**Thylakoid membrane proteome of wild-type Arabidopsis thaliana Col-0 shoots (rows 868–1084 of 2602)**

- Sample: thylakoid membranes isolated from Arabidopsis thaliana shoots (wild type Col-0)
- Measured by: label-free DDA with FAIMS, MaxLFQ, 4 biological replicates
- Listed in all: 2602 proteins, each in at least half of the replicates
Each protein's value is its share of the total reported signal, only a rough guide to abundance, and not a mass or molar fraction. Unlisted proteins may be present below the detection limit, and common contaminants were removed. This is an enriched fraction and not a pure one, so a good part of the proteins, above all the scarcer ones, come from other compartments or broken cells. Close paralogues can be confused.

rank,gene_name,protein_name,abundance (ppm),detected_in
868,At3g02730,"Thioredoxin F1, chloroplastic",26,4/4
869,At3g50790,esterase/lipase/thioesterase family protein,26,4/4
870,MS1,5-methyltetrahydropteroyltriglutamate--homocysteine methyltransferase 1,26,4/4
871,At2g20420,"Succinate--CoA ligase [ADP-forming] subunit beta, mitochondrial",26,4/4
872,PTC52,"Protochlorophyllide-dependent translocon component 52, chloroplastic",26,4/4
873,GRF9,14-3-3-like protein GF14 mu,26,4/4
874,RPS23B,Small ribosomal subunit protein uS12y,25,4/4
875,PIP1-3,Aquaporin PIP1-3,25,4/4
876,PPA6,"Soluble inorganic pyrophosphatase 6, chloroplastic",25,4/4
877,TATA,"Sec-independent protein translocase protein TATA, chloroplastic",25,4/4
878,At1g69523,S-adenosyl-L-methionine-dependent methyltransferases superfamily protein,25,4/4
879,RPL4A,Large ribosomal subunit protein uL4z,25,4/4
880,CP29A,"29 kDa ribonucleoprotein, chloroplastic",25,4/4
881,TIG,"Trigger factor-like protein TIG, Chloroplastic",25,4/4
882,At4g27720.1,Major facilitator superfamily protein,25,4/4
883,At4g29590,S-adenosyl-L-methionine-dependent methyltransferases superfamily protein,25,4/4
884,RBG7,Glycine-rich RNA-binding protein 7,25,4/4
885,RPL6A,Large ribosomal subunit protein eL6z,25,4/4
886,NMT2,Phosphoethanolamine N-methyltransferase 2,25,4/4
887,At5g11560,catalytics,25,4/4
888,MRL1,"Pentatricopeptide repeat-containing protein MRL1, chloroplastic",25,4/4
889,LTP1,Non-specific lipid-transfer protein 1,25,4/4
890,RABF1,Ras-related protein RABF1,25,4/4
891,IDH5,"Isocitrate dehydrogenase [NAD] catalytic subunit 5, mitochondrial",24,4/4
892,At1g33810,unknown protein,24,4/4
893,RPS3C,Small ribosomal subunit protein uS3x,24,4/4
894,At5g24165,unknown protein,24,4/4
895,RPS8A,Small ribosomal subunit protein eS8z,24,4/4
896,XYL1,Alpha-xylosidase 1,24,4/4
897,FBA8,"Fructose-bisphosphate aldolase 8, cytosolic",24,4/4
898,MIRO1,Mitochondrial Rho GTPase 1,24,4/4
899,At3g62530,ARM repeat superfamily protein,24,4/4
900,At4g34450,Coatomer subunit gamma,24,4/4
901,RPL28,Large ribosomal subunit protein bL28c,24,4/4
902,CP33,"RNA-binding protein CP33, chloroplastic",24,4/4
903,PAB,"Protein IN CHLOROPLAST ATPASE BIOGENESIS, chloroplastic",24,4/4
904,WHY3,"Single-stranded DNA-binding protein WHY3, chloroplastic",24,4/4
905,PNP1,"Polyribonucleotide nucleotidyltransferase 1, chloroplastic",24,4/4
906,At1g01080,RNA-binding (RRM/RBD/RNP motifs) family protein,24,4/4
907,At5g47890,NADH dehydrogenase [ubiquinone] 1 alpha subcomplex subunit 2,24,4/4
908,GSA2,"Glutamate-1-semialdehyde 2,1-aminomutase 2, chloroplastic",24,4/4
909,clpP1,Chloroplastic ATP-dependent Clp protease proteolytic subunit 1,24,3/4
910,APA1,Aspartic proteinase A1,24,4/4
911,TUB2,tubulin beta chain 2,24,4/4
912,SVR3,"Putative elongation factor TypA-like SVR3, chloroplastic",24,4/4
913,At5g08300,"Succinate--CoA ligase [ADP-forming] subunit alpha-1, mitochondrial",24,4/4
914,LSH10,Protein LIGHT-DEPENDENT SHORT HYPOCOTYLS 10,23,4/4
915,AT4G39960.1,Molecular chaperone Hsp40/DnaJ family protein,23,4/4
916,HMGB2,High mobility group B protein 2,23,4/4
917,At2g20490,H/ACA ribonucleoprotein complex subunit 3-like protein,23,4/4
918,IDH1,"Isocitrate dehydrogenase [NAD] regulatory subunit 1, mitochondrial",23,4/4
919,RPS15AA,Small ribosomal subunit protein uS8z/uS8w,23,4/4
920,At3g11560,LETM1-like protein,23,4/4
921,RPSaA,Small ribosomal subunit protein uS2z,23,4/4
922,At3g03100,Probable NADH dehydrogenase [ubiquinone] 1 alpha subcomplex subunit 12,23,4/4
923,GRF2,14-3-3-like protein GF14 omega,23,4/4
924,ACR11,ACT domain-containing protein ACR11,23,4/4
925,TAAC,"Thylakoid ADP,ATP carrier protein, chloroplastic",23,4/4
926,RPN6,26S proteasome non-ATPase regulatory subunit 11 homolog,23,4/4
927,RPS17A,Small ribosomal subunit protein eS17z,23,4/4
928,At3g04760,"Pentatricopeptide repeat-containing protein At3g04760, chloroplastic",23,4/4
929,TOC33,"Translocase of chloroplast 33, chloroplastic",23,4/4
930,MSBP2,Membrane steroid-binding protein 2,23,4/4
931,ALDH2B4,"Aldehyde dehydrogenase family 2 member B4, mitochondrial",23,4/4
932,At4g31530,NAD(P)-binding Rossmann-fold superfamily protein,23,4/4
933,ANTR1,"Sodium-dependent phosphate transport protein 1, chloroplastic",23,4/4
934,PPOX2,"Protoporphyrinogen oxidase 2, chloroplastic/mitochondrial",23,4/4
935,CPEFG,"Elongation factor G, chloroplastic",23,4/4
936,OST1B,Dolichyl-diphosphooligosaccharide--protein glycosyltransferase subunit 1B,23,4/4
937,At1g22410,Class-II DAHP synthetase family protein,23,4/4
938,GRF8,14-3-3-like protein G-BOX factor 14 kappa,23,4/4
939,PGDH1,"D-3-phosphoglycerate dehydrogenase 1, chloroplastic",23,4/4
940,ATPGLP1,2-phosphoglycolate phosphatase 1,23,4/4
941,At2g46100,Nuclear transport factor 2 (NTF2) family protein,23,4/4
942,VHA-d2,V-type proton ATPase subunit d2,22,4/4
943,GC1,"Epimerase family protein SDR39U1 homolog, chloroplastic",22,4/4
944,CGR2,Probable pectin methylesterase CGR2,22,4/4
945,ERD14,Dehydrin ERD14,22,4/4
946,LHCB7,"Chlorophyll a-b binding protein 7, chloroplastic",22,4/4
947,At3g54400,Eukaryotic aspartyl protease family protein,22,4/4
948,RPS5B,Small ribosomal subunit protein uS7y,22,4/4
949,PSRP6,Large ribosomal subunit protein cL38,22,4/4
950,VDAC4,Mitochondrial outer membrane protein porin 4,22,4/4
951,RPL10AA,Large ribosomal subunit protein uL1z,22,4/4
952,At3g03920,Putative H/ACA ribonucleoprotein complex subunit 1-like protein 1,22,4/4
953,YLMG1-2,"YlmG homolog protein 1-2, chloroplastic",22,4/4
954,PMD2,Peroxisomal and mitochondrial division factor 2,22,4/4
955,XTH4,Xyloglucan endotransglucosylase/hydrolase protein 4,22,4/4
956,AT4G16450.1,unknown protein,22,4/4
957,At2g20360,"NADH dehydrogenase [ubiquinone] 1 alpha subcomplex subunit 9, mitochondrial",22,4/4
958,MPC1,Mitochondrial pyruvate carrier 1,22,2/4
959,emb2734,ARM repeat superfamily protein,22,4/4
960,At3g18410,NADH dehydrogenase [ubiquinone] 1 beta subcomplex subunit 10-B,22,3/4
961,HSP70-10,"Heat shock 70 kDa protein 10, mitochondrial",21,4/4
962,MAM1,"Methylthioalkylmalate synthase 1, chloroplastic",21,4/4
963,CSY4,"Citrate synthase 4, mitochondrial",21,4/4
964,SDRA,Short-chain dehydrogenase/reductase SDRA,21,4/4
965,At4g09040,RNA-binding (RRM/RBD/RNP motifs) family protein,21,4/4
966,TIM22-2,Chloroplastic import inner membrane translocase subunit TIM22-2,21,4/4
967,WLIM1,LIM domain-containing protein WLIM1,21,4/4
968,At2g36835,unknown protein,21,4/4
969,At4g26910,"Dihydrolipoyllysine-residue succinyltransferase component of 2-oxoglutarate dehydrogenase complex 2, mitochondrial",21,4/4
970,AHA1,"ATPase 1, plasma membrane-type",21,4/4
971,GSTT1,Glutathione S-transferase T1,21,4/4
972,AAC2,"ADP,ATP carrier protein 2, mitochondrial",21,4/4
973,WCRKC1,"Thioredoxin-like 3-1, chloroplastic",21,4/4
974,At3g24190,Protein kinase superfamily protein,21,4/4
975,At5g19540,unknown protein,21,4/4
976,PKP2,Plastidial pyruvate kinase 2,21,4/4
977,GRF3,14-3-3-like protein GF14 psi,21,4/4
978,QCR6-1,"Cytochrome b-c1 complex subunit 6-1, mitochondrial",21,4/4
979,VTE4,"Tocopherol O-methyltransferase, chloroplastic",21,4/4
980,FTSHI1,"Probable inactive ATP-dependent zinc metalloprotease FTSHI 1, chloroplastic",21,4/4
981,At1g14810,semialdehyde dehydrogenase family protein,21,4/4
982,RPS15A,Small ribosomal subunit protein uS19u,21,4/4
983,RER3,"Protein RETICULATA-RELATED 3, chloroplastic",21,4/4
984,RPS20A,Small ribosomal subunit protein uS10z/uS10x,21,4/4
985,GSH1,"Glutamate--cysteine ligase, chloroplastic",20,4/4
986,PPT1,"Phosphoenolpyruvate/phosphate translocator 1, chloroplastic",20,4/4
987,IIL1,"3-isopropylmalate dehydratase large subunit, chloroplastic",20,4/4
988,CYP71B7,Cytochrome P450 71B7,20,4/4
989,CTF2B,FAD/NAD(P)-binding oxidoreductase family protein,20,4/4
990,TIC100,Protein TIC 100,20,4/4
991,ABCB28,ABC transporter B family member 28,20,4/4
992,MORF9,"Multiple organellar RNA editing factor 9, chloroplastic",20,4/4
993,SPP,"Stromal processing peptidase, chloroplastic",20,4/4
994,CPFTSY,"Cell division protein FtsY homolog, chloroplastic",20,4/4
995,GET3B,ATPase GET3B,20,4/4
996,HON4,winged-helix DNA-binding transcription factor family protein,20,4/4
997,VHA-D,V-type proton ATPase subunit D,20,4/4
998,CRR42,"Protein CHLORORESPIRATORY REDUCTION 42, chloroplastic",20,4/4
999,At3g45050,unknown protein,20,4/4
1000,CLPR4,"ATP-dependent Clp protease proteolytic subunit-related protein 4, chloroplastic",20,3/4
1001,At3g12800,"Peroxisomal 2,4-dienoyl-CoA reductase [(3E)-enoyl-CoA-producing]",20,4/4
1002,FAD6,"Omega-6 fatty acid desaturase, chloroplastic",20,4/4
1003,NMT3,Phosphoethanolamine N-methyltransferase 3,20,4/4
1004,At5g08530,"NADH dehydrogenase [ubiquinone] flavoprotein 1, mitochondrial",20,4/4
1005,At1g51650,"ATP synthase subunit epsilon, mitochondrial",20,4/4
1006,RPN2,Dolichyl-diphosphooligosaccharide--protein glycosyltransferase subunit 2,20,4/4
1007,At5g41770,"crooked neck protein, putative / cell cycle protein, putative",19,4/4
1008,At2g46540,unknown protein,19,3/4
1009,RPL13AA,Large ribosomal subunit protein uL13z,19,4/4
1010,PIP1.4,Probable aquaporin PIP1-4,19,4/4
1011,NAP1;2,Nucleosome assembly protein 1;2,19,4/4
1012,At3g56130,biotin/lipoyl attachment domain-containing protein,19,4/4
1013,RPS6B,Small ribosomal subunit protein eS6y,19,4/4
1014,AT5G62720.1,Integral membrane HPP family protein,19,3/4
1015,PTAC7,Protein PLASTID TRANSCRIPTIONALLY ACTIVE 7,19,4/4
1016,FRO1,"NADH dehydrogenase [ubiquinone] iron-sulfur protein 4, mitochondrial",19,4/4
1017,RPS9B,Small ribosomal subunit protein uS4z,19,4/4
1018,ECR,Very-long-chain enoyl-CoA reductase,19,4/4
1019,FAB2,"Stearoyl-[acyl-carrier-protein] 9-desaturase 7, chloroplastic",19,4/4
1020,At1g26850,Probable methyltransferase PMT2,19,4/4
1021,At2g38780,unknown protein,19,4/4
1022,NTF2B,Nuclear transport factor 2B,19,4/4
1023,TIC56,"Protein TIC 56, chloroplastic",19,4/4
1024,At3g12260,NADH dehydrogenase [ubiquinone] 1 alpha subcomplex subunit 6,19,4/4
1025,GYRBM,"DNA gyrase subunit B, mitochondrial",19,4/4
1026,At4g23670,Polyketide cyclase/dehydrase and lipid transport superfamily protein,19,4/4
1027,PETJ,"Cytochrome c6, chloroplastic",19,4/4
1028,NOP5-1,Probable nucleolar protein 5-1,19,4/4
1029,PP2AA1,Serine/threonine-protein phosphatase 2A 65 kDa regulatory subunit A alpha isoform,19,4/4
1030,EML,Embryogenesis-like protein,19,4/4
1031,GWD3,"Phosphoglucan, water dikinase, chloroplastic",19,4/4
1032,At3g20680,Domain of unknown function (DUF1995),19,4/4
1033,RPS24A,Small ribosomal subunit protein eS24z,19,4/4
1034,RPS19C,Small ribosomal subunit protein eS19x,19,4/4
1035,RABH1B,Ras-related protein RABH1b,19,4/4
1036,PGM48,"Plastoglobule-localized metallopeptidase 48, chloroplastic",19,4/4
1037,BXL1,Beta-D-xylosidase 1,18,4/4
1038,RPS11A,Small ribosomal subunit protein uS17z,18,4/4
1039,U2AF35A,Splicing factor U2af small subunit A,18,4/4
1040,At2g21160,Translocon-associated protein subunit alpha,18,4/4
1041,RPT4B,26S proteasome regulatory subunit S10B homolog B,18,4/4
1042,FTSH11,"ATP-dependent zinc metalloprotease FTSH 11, chloroplastic/mitochondrial",18,4/4
1043,RAF1.1,"Rubisco accumulation factor 1.1, chloroplastic",18,4/4
1044,SR45,Serine/arginine-rich splicing factor SR45,18,4/4
1045,HDT2,Histone deacetylase HDT2,18,4/4
1046,RH11,DEAD-box ATP-dependent RNA helicase 11,18,4/4
1047,PMDH1,"Malate dehydrogenase 1, peroxisomal",18,4/4
1048,CYP97B3,"Cytochrome P450 97B3, chloroplastic",18,4/4
1049,At1g79010,"NADH dehydrogenase [ubiquinone] iron-sulfur protein 8-A, mitochondrial",18,4/4
1050,SDH2-1,"Succinate dehydrogenase [ubiquinone] iron-sulfur subunit 1, mitochondrial",18,4/4
1051,TIL,Temperature-induced lipocalin-1,18,4/4
1052,ATJ3,Chaperone protein dnaJ 3,18,4/4
1053,VHA-F,V-type proton ATPase subunit F,18,4/4
1054,SOUL-1,SOUL heme-binding family protein,18,4/4
1055,TUA4,tubulin alpha-4 chain,18,4/4
1056,SDH1-1,"Succinate dehydrogenase [ubiquinone] flavoprotein subunit 1, mitochondrial",18,4/4
1057,At2g19680,Mitochondrial ATP synthase subunit G protein,18,4/4
1058,SLP1,Shewanella-like protein phosphatase 1,18,4/4
1059,PSAD2,"Photosystem I reaction center subunit II-2, chloroplastic",18,4/4
1060,At3g61260,Uncharacterized protein At3g61260,18,4/4
1061,PGPS1,"CDP-diacylglycerol--glycerol-3-phosphate 3-phosphatidyltransferase 1, chloroplastic/mitochondrial",18,4/4
1062,At5g39410,Probable mitochondrial saccharopine dehydrogenase-like oxidoreductase At5g39410,18,4/4
1063,GAUT1,Polygalacturonate 4-alpha-galacturonosyltransferase,18,4/4
1064,MLP43,MLP-like protein 43,18,4/4
1065,IMDH1,"3-isopropylmalate dehydrogenase 1, chloroplastic",18,4/4
1066,MORF8,"Multiple organellar RNA editing factor 8, chloroplastic/mitochondrial",18,4/4
1067,NAP1;1,Nucleosome assembly protein 1;1,18,4/4
1068,IMPA2,Importin subunit alpha-2,18,4/4
1069,CSE,Caffeoylshikimate esterase,18,4/4
1070,MDAR4,"Monodehydroascorbate reductase 4, peroxisomal",17,4/4
1071,CLPP4,"ATP-dependent Clp protease proteolytic subunit 4, chloroplastic",17,4/4
1072,NDPK2,"Nucleoside diphosphate kinase II, chloroplastic",17,4/4
1073,P23-1,Co-chaperone protein p23-1,17,4/4
1074,CAM5,calmodulin 5,17,4/4
1075,At5g46580,"Pentatricopeptide repeat-containing protein At5g46580, chloroplastic",17,4/4
1076,VPS33,Vacuolar protein-sorting-associated protein 33 homolog,17,3/4
1077,DHS1,"Phospho-2-dehydro-3-deoxyheptonate aldolase 1, chloroplastic",17,4/4
1078,CPP1,"Protein CHAPERONE-LIKE PROTEIN OF POR1, chloroplastic",17,4/4
1079,RABA5C,Ras-related protein RABA5c,17,4/4
1080,At5g13720,Uncharacterized protein At5g13720,17,4/4
1081,At5g05010,Coatomer subunit delta,17,4/4
1082,At2g30930,unknown protein,17,4/4
1083,TMN12,Transmembrane 9 superfamily member 12,17,4/4
1084,AT3G53990.1,Adenine nucleotide alpha hydrolases-like superfamily protein,17,4/4